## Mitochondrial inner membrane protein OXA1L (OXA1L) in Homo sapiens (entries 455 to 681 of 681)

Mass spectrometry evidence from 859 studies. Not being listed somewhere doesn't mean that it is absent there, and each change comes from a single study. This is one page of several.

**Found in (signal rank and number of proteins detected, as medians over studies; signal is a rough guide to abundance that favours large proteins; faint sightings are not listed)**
- iPSC-derived midbrain dopaminergic neurons — #3600 of 6800 (2 studies, 3500 to 3700)
- HFFF2 cells (Homo sapiens with Human betaherpesvirus 5) — #3600 of 6800 (1 study)
- Ewing sarcoma xenograft tumors (Homo sapiens with Mus musculus) — #3300 of 5600 (1 study)
- AML blasts — #3300 of 5800 (2 studies, 3000 to 3700)
- VCaP cells — #3500 of 6300 (2 studies, 2200 to 4800)
- esophagus — #3400 of 5900 (2 studies, 3100 to 3700)
- HFFF-TERT fibroblasts (Homo sapiens with human cytomegalovirus) — #3800 of 7300 (1 study)
- HUVEC-CS cells — #3400 of 5900 (1 study)
- iPSC-derived cortical neurons — #3300 of 5500 (2 studies, 2300 to 4300)
- Burkitt lymphoma tumor — #3100 of 4900 (1 study)
- ES-2 cells — #3100 of 4800 (1 study)
- JeKo-1 cells — #3300 of 5500 (1 study)
- bone marrow mesenchymal stromal cells — #3100 of 4800 (2 studies, 2600 to 3700)
- thoracic aorta — #3700 of 6800 (1 study)
- MOLT-4 cells — #3400 of 5600 (2 studies, 3300 to 3500)
- HMy2.C1R cells — #4000 of 7700 (1 study)
- hippocampal graft (Homo sapiens with Mus musculus) — #4000 of 7600 (1 study)
- LP-1 cells — #4100 of 8100 (1 study)
- KURAMOCHI cells — #3300 of 5100 (1 study)
- entorhinal cortex — #3200 of 4800 (1 study)
- CD34+ hematopoietic stem/progenitor cells — #3800 of 7000 (1 study)
- kidney tubules — #3200 of 5000 (1 study)
- low-grade serous ovarian carcinoma cell lines — #3400 of 5500 (1 study)
- anterior lens capsule — #3500 of 5500 (1 study)
- intestinal epithelial cell monolayers — #3500 of 5500 (1 study)
- hippocampus — #3300 of 4800 (1 study)
- gingival fibroblasts (Homo sapiens with Human alphaherpesvirus 1) — #3400 of 5200 (1 study)
- IMR-90 cells — #4200 of 7500 (1 study)
- SK-OV-3 cells — #3400 of 4900 (1 study)
- KBM-7 cells — #4200 of 7500 (1 study)
- colon cancer cells — #3800 of 6100 (1 study)
- BJ-5ta cells — #3900 of 6400 (1 study)
- DKFZ-BT40 cells — #3800 of 5600 (1 study)
- memory T cells — #3800 of 5500 (1 study)
- HFFF2 cells — #4200 of 6700 (1 study)
- A375R cells — #3800 of 5600 (1 study)
- DKFZ-BT66 cells — #3900 of 5700 (1 study)
- white matter — #4300 of 6900 (1 study)
- mammary xenograft tumor (Homo sapiens with Mus musculus) — #4700 of 8100 (1 study)
- foreskin fibroblasts — #4400 of 7200 (1 study)
- medulloblastoma — #4800 of 8200 (1 study)
- medulloblastoma tumor — #4800 of 8300 (1 study)
- skin organoid epidermis — #4500 of 7100 (1 study)
- embryoid bodies — #4600 of 7200 (1 study)
- fibroblasts (Homo sapiens with Murine respirovirus) — #4700 of 7300 (1 study)
- Ewing sarcoma cells — #4700 of 7300 (1 study)
- NCI-H1568 cells — #4700 of 7200 (1 study)
- iPSC-derived dopaminergic neurons — #5400 of 8800 (1 study)
- LM2 cells — #5000 of 7400 (1 study)
- lentoid bodies — #5900 of 8700 (1 study)

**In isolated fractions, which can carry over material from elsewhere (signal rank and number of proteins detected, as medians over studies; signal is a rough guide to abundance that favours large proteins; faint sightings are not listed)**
- HCT116 cells, mitochondria — #190 of 1900 (2 studies, 180 to 200)
- MIA PaCa-2 cells, cell surface — #190 of 1300 (1 study)
- SHEP21N cells, membranes — #350 of 3200 (1 study)
- NCI-H358 tumoroids, extracellular matrix extract — #360 of 2500 (1 study)
- SK-N-AS cells, plasma membrane — #480 of 4400 (1 study)
- MOLM-13 cells, mitochondria — #370 of 2100 (1 study)
- umbilical vein endothelial cells, mitochondria — #460 of 2900 (1 study)
- umbilical vein endothelial cells, mitochondria (Homo sapiens with Acinetobacter baumannii) — #440 of 2600 (1 study)
- HEK293 cells, mitochondria — #510 of 3400 (5 studies, 460 to 680)
- PANC-1 cells, cell surface — #350 of 1400 (1 study)
- HAP1 cells, mitochondria — #500 of 2700 (1 study)
- glioblastoma cells, mitochondria-associated membranes — #840 of 7500 (1 study)
- SK-N-BE(2)-C cells, plasma membrane — #780 of 4900 (1 study)
- HEK293T cells, mitochondria — #620 of 2800 (3 studies, 440 to 710)
- induced pluripotent stem cells, mitochondria-enriched membranes — #680 of 3300 (1 study)
- lung adenocarcinoma cell lines, membranes — #560 of 2200 (1 study)
- HEK293 cells, polysome fractions 11-20 — #580 of 2300 (1 study)
- HEK293 cells, polysome fractions 9-10 — #670 of 2900 (1 study)
- pancreatic cancer cell lines, nucleus — #700 of 2800 (1 study)
- HEK293F cells, microsomes — #780 of 3500 (1 study)
- AMO-1 cells, cell surface — #760 of 3300 (1 study)
- RPMI 8226 cells, cell surface — #820 of 3400 (1 study)
- PNT2 cells, membranes — #790 of 3000 (1 study)
- U2OS cells, mitochondria-enriched membranes — #930 of 3900 (1 study)
- rhabdomyosarcoma cells, membranes — #1200 of 4500 (1 study)
- retinal pigment epithelium, mitochondria-enriched fraction — #1200 of 4100 (1 study)
- Huh7 cells, cytoplasm — #1500 of 5700 (1 study)
- PC-3 cells, membranes — #1300 of 4600 (1 study)
- IMR-90 cells, insoluble fraction — #1900 of 7300 (1 study)
- fibroblasts, organelles — #1800 of 6700 (1 study)
- fibroblasts, organelles (Homo sapiens with Murine respirovirus) — #1900 of 6700 (1 study)

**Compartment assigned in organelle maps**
- mitochondrion — U2OS cells, NCI-H1568 cells, NCI-H1975 cells, NCI-H2009 cells, NCI-H727 cells, Flp-In 293 cells, MRC-5 cells, fibroblasts, HFFF2 cells, liver, HEK293 cells, SGBS adipocytes, THP-1 cells, iPSC-CMs, A549 cells

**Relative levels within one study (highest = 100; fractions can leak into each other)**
- thyroid cancer cells 100, biliary tract cancer cell lines 92, upper aerodigestive tract cancer cell lines 84, pancreas cancer cell lines 82, down to haematopoietic and lymphoid cancer cell lines 42
- CAL-51 cells 100, MCF7 cells 81, HCC1143 cells 61, HCC1419 cells 54, down to MDA-MB-157 cells 44
- RKO cells 100, HT-29 cells 32, induced pluripotent stem cells 31
- BV-173 cells cell surface 100, BEL-1 cells cell surface 93, KOPN-8 cells cell surface 78, EBV B lymphoblastoid cells cell surface 68, down to SEM cells cell surface 32
- HL-60 cells 100, SD-1 cells 94, MM6 cells 75, OCI-AML5 cells 73, down to THP-1 cells 38
- SH-4 cells 100, SK-MEL-1 cells 98, RPMI-7951 cells 62, SK-MEL-3 cells 62, down to A375 cells 41
- KYSE-270 cells 100, TT cells 92, SU.86.86 cells 79, COR-L24 cells 17
- PNT2 cells membranes 100, SK-BR-3 cells membranes 55, Caco-2 cells membranes 33
- HepG2 cells 100, Hep3B cells 93, HuH-1 cells 84, HuH-6 cells 68, down to SNU-387 cells 24
- NCI-H1975 cells 100, NCI-H2030 cells 86, MCF7 cells 68, K562 cells 62, down to Jurkat cells 33
- SW1990 cells 100, MIA PaCa-2 cells 90, AsPC-1 cells 76, PANC-1 cells 63, down to Panc 10.05 cells 27
- HepG2 cells 100, Hep3B cells 93, HuH-1 cells 85, Huh-6 cells 68, down to SNU-387 cells 24
- fractions of MDA-MB-231 cells: motile vesicles 100, blebbisomes 97, large extracellular vesicles 26, small extracellular vesicles 4

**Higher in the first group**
- primary B cells isolated from human peripheral blood and cultured | EBV infection (2 days) vs uninfected | 1.4× (n=3)
- primary B cells isolated from human peripheral blood and cultured | EBV infection (4 days) vs uninfected | 2× (n=3)
- primary B cells isolated from human peripheral blood and cultured | EBV infection (7 days) vs uninfected | 2.1× (n=3)
- primary B cells isolated from human peripheral blood and cultured | EBV infection (14 days) vs uninfected | 1.7× (n=3)
- primary B cells isolated from human peripheral blood and cultured | EBV infection (28 days) vs uninfected | 1.8× (n=3)
- human bone marrow-derived mesenchymal stromal cells expanded in culture | adipogenic differentiation (14 days) vs undifferentiated | 2.7× (n=5)
- brain microvessels isolated from post-mortem human cortex | development group (neonates and infants) vs children and adults | 2.4× (n=10)
- human neocortex-derived neuroepithelial stem cell cultures | 60 days of differentiation vs undifferentiated stem cells | 2.6× (n=3)
- human neocortex-derived neuroepithelial stem cell cultures | 90 days of differentiation vs undifferentiated stem cells | 2.9× (n=3)
- adipocytes differentiated in culture from stromal vascular fraction cells of human subcutaneous adipose tissue | rosiglitazone vs solvent control | 2.9× (n=7)
- mitochondria isolated from human HEK293 cells | GTPBP8 knockout vs wild type | 1.6× (n=3)
- human HEK293 cells | MFN2-FLAG re-expression vs MFN2 knockout | 1.5× (n=5)
- AIFM1 complex size-exclusion fractions (100-200 kDa) of lysates from human HEK293T cells | AIFM1 knockout vs wild type | quantified only in AIFM1 KO (n=4)
- 3D spheroids of primary human hepatocytes | serum-free substitute vs fetal bovine serum at seeding, 2 weeks culture | 1.6× (n=4)
- human HFF-1 foreskin fibroblasts | HCMV infection (72 h) vs mock, in wild-type cells | 1.7× (n=4)
- human HFF-1 foreskin fibroblasts | HCMV infection (72 h) vs mock, in ZAP knockout cells | 1.6× (n=4)
- human NGN3-inducible iPSC-derived neurons (NGN3m line) differentiated in culture | day 5 vs day 0 of doxycycline-induced NGN3 differentiation | 1.7× (n=3)
- human jejunal enteroids derived from adult stem cells | basal-out suspension culture vs Matrigel culture, both in differentiation medium for 6 days | 1.5× (n=4)
- human K562 chronic myeloid leukemia cells and their imatinib-resistant derivative ImR | imatinib-resistant ImR vs parental K562, both drug-free | 1.5× (n=4)
- immortalized human KM155C25 skeletal muscle satellite cells | differentiation day 4 (96 h) vs proliferating myoblasts (day -1) | 1.3× (n=3)
- human LM3 hepatocellular carcinoma cells | MALAT1 knockdown vs negative control | 1.6× (n=3)
- monocyte-derived myeloid cells from healthy human blood donors vs monocytes from healthy human blood donors | M2 macrophages vs monocytes | 1.9× (n=3)
- surface proteins of human monocyte-derived macrophages differentiated in culture from CD14+ blood monocytes | interleukin-4 (M2a polarisation) vs M-CSF-only control | 2× (n=2)
- primary human myotubes differentiated in culture from skeletal muscle myoblasts in serum-free medium | IGF1 supplementation vs none, day 8 of differentiation | 1.6× (n=4)
- primary human myotubes differentiated in culture from skeletal muscle myoblasts in serum-free medium | IGF1 supplementation vs none, day 9 of differentiation | 1.6× (n=4)
- human SH-SY5Y neuroblastoma cells | differentiation for 10 days vs undifferentiated, wild type | 1.7× (n=3)
- vastus lateralis skeletal muscle of adult men | long-term endurance training vs untrained, in men | 1.4× (n=9)
- patient-derived SU-DIPGXIII diffuse midline glioma cells | FB23-2 (8 µM, 24 h) vs DMSO | 1.6× (n=3)
- in vitro stimulated primary human T cells | chronic vs acute stimulation at day 8 | 3.7× (n=3)
- PMA-differentiated human THP-1 macrophages vs human THP-1 cells | PMA-differentiated M0 macrophages vs undifferentiated THP-1 monocytes | 1.6× (n=3)
- human UM-Chor1 chordoma cells expressing Cas9 | TBXT-inhibiting DARPin D4 vs control DARPin E3_5, both with non-targeting sgRNA | 2.1× (n=3)
- human UM-Chor1 chordoma cells expressing Cas9 | TBXT-inhibiting DARPin D4 vs control DARPin E3_5, both with IGFBP3 knockout | 1.9× (n=3)

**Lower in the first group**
- differentiated polarized monolayers of human ARPE-19 cells | LPS (24 h) vs untreated | 1.4× (n=3)
- brain organoids derived from human induced pluripotent stem cells | prototypic OROV BeAn infection vs mock | 2× (n=3)
- brain organoids derived from human induced pluripotent stem cells | novel reassortant OROV infection vs mock | 1.8× (n=3)
- human cerebral organoids derived from stem cells | day 70 vs day 0 of differentiation | 1.6× (n=4)
- human cerebral organoids derived from stem cells | day 120 vs day 0 of differentiation | 1.9× (n=4)
- cultured human cells | Toxoplasma gondii infection vs uninfected | 1.9× (n=6)
- human neural stem cells differentiated in culture for 14 days vs human neural stem cells in culture | 14 days of differentiation (PBS) vs undifferentiated | 1.5× (n=3)
- embryoid bodies differentiated from human H9 embryonic stem cells vs human H9 embryonic stem cells | embryoid body differentiation vs undifferentiated stem cells | 1.4× (n=3)
- embryoid bodies differentiated from human HS980 embryonic stem cells vs human HS980 embryonic stem cells | embryoid body differentiation vs undifferentiated stem cells | 1.5× (n=3)
- FACS-sorted erythroid cells from in vitro differentiation of human CD34+ hematopoietic stem and progenitor cells | orthochromatic stage vs polychromatophilic stage | 1.5× (n=4)
- human HAP1 cells | IFNα2a vs untreated, in USP18 knockout | 1.5× (n=3)
- human HCC827 lung adenocarcinoma cells | gefitinib-resistant HCC827/GR vs parental HCC827 | 1.7× (n=3)
- human HCT116 colorectal cancer cells | BRG1 knockout after 8 months vs early time point | 1.4× (n=2)
- human HEK293 cells | MFN2 knockout vs wild type | 1.8× (n=5)
- human HEK cells with inducible His-tagged AFG3L2 | doxycycline-induced wild-type AFG3L2 vs uninduced (DMSO) | 1.7× (n=5)
- immature hepatocytes (day 16 of differentiation) derived from human embryonic stem cells | HNF4A DNA-binding domain deletion vs wild type, at day 16 | 1.6× (n=4)
- human HT-1080 fibrosarcoma cells | elesclomol with CuCl2 vs vehicle (DMSO) | 1.4× (n=3)
- human HT-29 colorectal adenocarcinoma cells | 25 µM mitragynine (24 h) vs DMSO vehicle | 3.3× (n=5)
- human HT-29 colorectal adenocarcinoma cells | 50 µM mitragynine (24 h) vs DMSO vehicle | 2.5× (n=5)
- human hiPSC-derived Ngn2-induced neurons vs human hiPSCs | Ngn2-induced neurons (18 days) vs hiPSCs | 1.7× (n=2)
- H9 human embryonic stem cells differentiating into induced neurons by NGN2 induction | day 1 vs day 0 of neuronal differentiation | 1.3× (n=2)
- H9 human embryonic stem cells differentiating into induced neurons by NGN2 induction | day 2 vs day 0 of neuronal differentiation | 1.6× (n=2)
- H9 human embryonic stem cells differentiating into induced neurons by NGN2 induction | day 4 vs day 0 of neuronal differentiation | 1.5× (n=2)
- H9 human embryonic stem cells differentiating into induced neurons by NGN2 induction | day 6 vs day 0 of neuronal differentiation | 1.5× (n=2); this study has 3 more such comparisons
- human KOLF2.1J iPSCs differentiated into neurons in culture | day 3 of neuronal differentiation vs undifferentiated iPSCs | 1.7× (n=5)
- human KOLF2.1J iPSCs differentiated into neurons in culture | day 28 of neuronal differentiation vs undifferentiated iPSCs | 1.6× (n=5)
- human Ff-I01 iPSCs differentiated into hepatocyte-like cells in 2D culture | day 11 of differentiation vs day 0 iPSCs | 1.3× (n=3)
- lysosomes isolated by Lyso-IP from human K562 CRISPRi cells (total lysosomal extract) | MYLIP knockdown vs non-targeting control | 1.4× (n=3)
- kidney organoids differentiated from human induced pluripotent stem cells | day 34 vs day 22 of differentiation | 1.7× (n=3)
- human MCF10A cells | TGF-β1 (10 days) vs untreated | 1.4× (n=2)
- human MCF7 breast cancer cells | long-term estrogen-deprived (LTED) vs parental, both serum-starved and unstimulated | 1.8× (n=3)
- human MDA-MB-231 triple-negative breast cancer cells | TR-57 (150 nM, 48 h) vs DMSO vehicle | 4.4× (n=11)
- human MDA-MB-435 cells | CPYPP (10 µM, 24 h) vs untreated | 2.7× (n=2)
- human MOLM-14 acute myeloid leukemia cells | 100 nM crenolanib vs DMSO control | 1.8× (n=3)
- human NCI-H1944 lung adenocarcinoma cells | IFN-γ (48 h) vs no IFN-γ, both with negative control siRNA | 1.4× (n=3)
- human NCI-H1944 lung adenocarcinoma cells | IFN-γ (48 h) vs no IFN-γ, both with PTP4A1 siRNA | 1.3× (n=3)
- human PaTu-8902 pancreatic cancer cells | 5 uM brequinar (7 days) vs DMSO | 1.4× (n=3)
- human PC-3 prostate cancer cells | long-term zinc treatment vs untreated | 1.8× (n=3)
- human PC3 prostate cancer cells vs human RWPE-1 benign prostate epithelial cells | PC3 prostate cancer cells vs benign RWPE-1 cells, both in MEM | 1.6× (n=3)
- human PC3 cells | compound T (48 h) vs DMSO | 1.8× (n=3)
- human RPE1 cells arrested in G1 with palbociclib | palbociclib 6 days vs 2 days | 1.3× (n=3)
- in vitro differentiated human SGBS adipocytes | 10 µM TBBPA vs DMSO (4 days) | 1.6× (n=4)
- in vitro differentiated human SGBS adipocytes | 10 µM TBBPA vs DMSO (8 days) | 1.9× (n=4)
- in vitro differentiated human SGBS adipocytes | 10 µM TCBPA vs DMSO (8 days) | 1.5× (n=4)
- human SW1222 colorectal cancer cells | hypoxia vs normoxia, both at pH 7.4 | 1.5× (n=3)
- human THP-1 cells | Semliki Forest virus infection vs mock | 2× (n=4)
- human U1 promonocytic cells latently infected with HIV-1 | DON vs untreated | 1.4× (n=3)
- human U1 promonocytic cells latently infected with HIV-1 | DON plus prostratin vs untreated | 1.5× (n=3)
- human U937 promonocytic cells | DON vs untreated | 1.3× (n=3)
- human U937 promonocytic cells | DON plus prostratin vs untreated | 1.3× (n=3)
- tissue-engineered human veins | reconditioning with whole blood vs decellularized | 1.3× (n=15)
- human WaGa Merkel cell carcinoma cells | TA shRNA knockdown vs wild type (10 days) | 1.7× (n=3)

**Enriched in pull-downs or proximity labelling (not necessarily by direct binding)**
- anti-V5 pull-downs from human A549 cells expressing doxycycline-induced V5-tagged proteins | V5-FFAR2 pull-down vs V5-EGFP pull-down, both after IFNα | quantified only in FFAR2 IFN (n=3)
- anti-FLAG pull-downs from human cultured cells | COX4-Flag pull-down vs COA7 knockout control | 4.5× (n=3)
- anti-FLAG pull-downs from human cultured cells | TMEM126A-Flag pull-down vs wild-type control, digitonin | 2.4× (n=3)
- streptavidin pull-downs of mitochondrial fractions from human cultured cells expressing TurboID (BF) fusions | NDUFA9 pull-down vs mitochondrial-targeted control, empty vector, DMSO | 2.7× (n=3)
- streptavidin pull-downs of mitochondrial fractions from human cultured cells expressing TurboID (BF) fusions | ATP5A pull-down vs mitochondrial-targeted control, empty vector, DMSO | 2.7× (n=3)
- anti-FLAG pull-downs from human HaCaT keratinocytes expressing FLAG-tagged dengue virus envelope protein | wild-type envelope pull-down vs control pull-down | 5.4× (n=3)
- anti-FLAG pull-downs from human HaCaT keratinocytes expressing FLAG-tagged dengue virus envelope protein | E273T envelope pull-down vs control pull-down | 8× (n=3)
- Sec61b pull-downs from human HEK293 cells | wild-type Sec61b pull-down vs control pull-down | 6.2× (n=2)
- Sec61b pull-downs from human HEK293 cells | wild-type Sec61b pull-down with ER stress-inducing drug vs control pull-down | 6× (n=2)
- anti-Strep pull-downs from human HEK293 Flp-In T-REx cells inducibly expressing SH-tagged bait | SH-SZT2 pull-down (starved) vs SH-GFP pull-down | quantified only in SZT2 starved (n=6)
- anti-FLAG pull-downs from human Flp-In T-REx HEK293 cells inducibly expressing V5-FLAG-tagged GCase or empty vector | wild-type GCase pull-down vs empty vector control | 7.8× (n=2)
- anti-FLAG pull-downs from human Flp-In T-REx HEK293 cells inducibly expressing V5-FLAG-tagged GCase or empty vector | E326K GCase pull-down vs empty vector control | 4.9× (n=2)
- anti-FLAG pull-downs from human Flp-In T-REx HEK293 cells inducibly expressing V5-FLAG-tagged GCase or empty vector | L444P GCase pull-down vs empty vector control | 4.7× (n=2)
- anti-FLAG pull-downs from human HEK293 cells | FLAG-SFXN4 pull-down vs control pull-down | 3.3× (n=3)
- Strep-Tactin pull-downs from human HEK293 Jump-In cells expressing Strep-HA tagged bait | SLC6A8 wild-type pull-down vs GFP alone | quantified only in SLC6A8 WT (n=2)
- anti-GFP pull-downs from human HEK293 cells infected with ASFV | GFP-MGF360-21R pull-down vs GFP alone | quantified only in MGF360-21R (n=3)
- streptavidin pull-downs of biotin-labelled proteins from human HEK293 cells expressing mitochondrial matrix-targeted APEX2 | MTS-APEX2 labelling pull-down vs negative control | quantified only in MTS-APEX2 (n=3)
- streptavidin pull-downs of biotinylated proteins from human HEK293 cells expressing split-TurboID constructs | RAB5C-SAMM50 split-TurboID vs SAMM50 C-terminal half alone, both with Twinkle K319E expression | quantified only in RAB5C-SAMM50 split (n=4)
- anti-FLAG pull-downs of mitochondria from human HEK293 Flp-In T-REx cells | FLAG-TOM20 pull-down vs control pull-down | 2.7× (n=4)
- anti-FLAG pull-downs from human HEK293T cells | NDUFAB1-FLAG pull-down vs wild-type control pull-down | 2× (n=3)
- anti-GFP BiCAP pull-downs from human HEK293T cells co-expressing V1 and V2 constructs | FAM134B BiCAP pull-down vs control vector pull-down | 2.7× (n=3)
- anti-GFP BiCAP pull-downs from human HEK293T cells co-expressing V1 and V2 constructs | FAM134B BiCAP pull-down vs control vector pull-down, both with Torin 1 | 2.7× (n=3)
- pull-downs of SFB-tagged proteins from human HEK293T cells | SFB-FAM134B pull-down vs SFB-empty pull-down, both with non-targeting siRNA | 3× (n=3)
- anti-HA pull-downs from human HEK293T AIFM1 knockout cells | AIFM1-HA pull-down vs mock | quantified only in AIFM1-HA (n=4)
- anti-FLAG pull-downs from mitochondria of human HEK293T cells | TOMM22-FLAG pull-down vs empty vector pull-down, both after tBu-PhoX crosslinking | 3.1× (n=5)
- streptavidin pull-downs from ER membrane fractions of human HEK293T cells treated with oleic acid | TurboID-TMEM120A vs TurboID-NES | 4.3× (n=3)
- anti-His pull-downs from human HEK293T Flp-In T-REx cells after DSP cross-linking and digitonin lysis | AFG3L2-His pull-down vs cells without His-tagged bait | 3.8× (n=4)
- anti-His pull-downs from human HEK293T Flp-In T-REx cells after DSP cross-linking and digitonin lysis | AFG3L2 E408Q-His pull-down vs cells without His-tagged bait | 8× (n=4)
- human Group 3 medulloblastoma cells | NDP52 IP vs control IP, both irradiated | 2.3× (n=3)
- XO44 probe pull-downs from human MV4-11 cells | 1 µM XO44 probe vs no probe (DMSO only) | quantified only in Probe only (n=2)
- streptavidin pull-downs from human cells with doxycycline-induced NRAS Q61R expression after 14 days of senescence induction | 673A-Ald probe pull-down vs DMSO no-probe control | quantified only in 673A-Ald probe (n=4)
- streptavidin-enriched proteins from human SJSA-1 cells photo-crosslinked with clickable probes | probe 1 vs Navtemadlin alone without probe | quantified only in Probe 1 (n=4)
- streptavidin-enriched proteins from human SJSA-1 cells photo-crosslinked with clickable probes | probe 2 vs Navtemadlin alone without probe | quantified only in Probe 2 (n=4)
- biotin-azide Neutravidin pull-downs of photo-crosslinked probe-labelled proteins from human SJSA-1 cells | OB-b3 probe (1 µM) vs null probe (20 µM) | quantified only in OB-b3 probe (n=4)
- biotin-azide Neutravidin pull-downs of photo-crosslinked probe-labelled proteins from human SJSA-1 cells | OP-1 probe (10 µM) vs null probe (20 µM) | quantified only in OP-1 probe (n=4)
- biotin-azide Neutravidin pull-downs of photo-crosslinked probe-labelled proteins from human SJSA-1 cells | PP-2 probe (5 µM) vs null probe (20 µM) | quantified only in PP-2 probe (n=4)
- streptavidin-type (NeutrAvidin) enrichment of probe-labelled proteins from human SJSA-1 cells | OB-b3 probe vs parent compound OB-b alone | quantified only in probe (n=4)
- biotin-neutravidin enrichments of photo-crosslinked, clicked proteins from human SJSA-1 osteosarcoma cells | probe PP-2 vs parent compound without probe | quantified only in probe (n=4)
- anti-GFP pull-downs from human U2OS cells | GFP-FAM134B pull-down vs GFP alone | 3.2× (n=3)
- anti-GFP pull-downs from human U2OS cells | GFP-VPS4a pull-down vs GFP control pull-down | quantified only in VPS4a bait (n=3)

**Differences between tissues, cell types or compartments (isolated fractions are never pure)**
- Homo sapiens CD4+ T cells | membrane/organelle fraction vs cytosol, resting cells | 6.9× higher (n=3)
- Homo sapiens | immortalized HCMEC/D3 cells vs primary HBMVEC | 1.6× lower (n=3)
- human HEK293T cells expressing cleavable epitope-tagged SEC61b | microsomes vs cell lysate | 3.5× lower (n=3)
- Homo sapiens | HepG2 cells vs PH5CH hepatocytes | 1.7× higher (n=3)
- extracellular vesicles from human MDA-MB-231 breast cancer cells | MoVes vs small EVs | 24× higher (n=3)
- human neural stem cells | nucleus vs whole cell input | 1.6× lower (n=4)
- Homo sapiens | hSYN1::dTomato+ neurons vs SOX2::EGFP+ progenitors at day 40 | 1.5× lower (n=3)
- Homo sapiens | RKO cells vs iPSCs | 3.1× higher (n=3)